VPS15 – Serine/threonine-protein kinase VPS15 in Saccharomyces cerevisiae

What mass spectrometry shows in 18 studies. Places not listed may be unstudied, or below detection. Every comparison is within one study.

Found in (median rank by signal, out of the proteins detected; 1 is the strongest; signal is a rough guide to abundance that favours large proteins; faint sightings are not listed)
• cultured cells — no. 2000 of 4000 (9 studies, middle half 1400 to 2400)

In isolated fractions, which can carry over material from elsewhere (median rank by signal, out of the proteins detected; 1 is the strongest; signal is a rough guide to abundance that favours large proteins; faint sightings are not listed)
• cultured cells, vacuolar membrane — no. 10 of 2600 (1 study)
• cultured cells, vacuoles — no. 52 of 1200 (3 studies, 49 to 550)

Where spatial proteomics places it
• endosome — yeast cells
• vacuole — yeast cells

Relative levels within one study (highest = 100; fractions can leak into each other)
• fractions of cultured cells: crude membranes 100, carbonate-washed membranes 84, whole 53, ER membranes, Rtn1 immunoisolation 50
• fractions of cultured cells: 6,000 g pellet 100, 12,000 g pellet 60, 3,000 g pellet 58, 1,000 g pellet 43, down to cytosol 9

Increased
• wild-type Saccharomyces cerevisiae cells grown in SCD medium; tunicamycin (4 h) vs untreated: 2.6× (n=4)

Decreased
• clarified lysate of Saccharomyces cerevisiae BY4742 cells from log-phase culture; desiccated and rehydrated soluble fraction vs total lysate: 2.3× (n=3)

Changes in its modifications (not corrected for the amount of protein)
• S952 phosphorylation (P22219): Saccharomyces cerevisiae cells grown in SD medium; 8 days of starvation vs exponential growth, both untreated: quantified only in day 8 untreated (n=3)
• S960 phosphorylation (P22219): Saccharomyces cerevisiae wild-type cells grown in synthetic dextrose complete medium; nitrogen starvation vs exponential growth, wild type: 14× higher (n=6)
• T983 phosphorylation (P22219): Saccharomyces cerevisiae cells grown in synthetic dextrose complete medium; rapamycin for 1 h vs untreated, in npr1 deletion cells: 12× higher (n=3)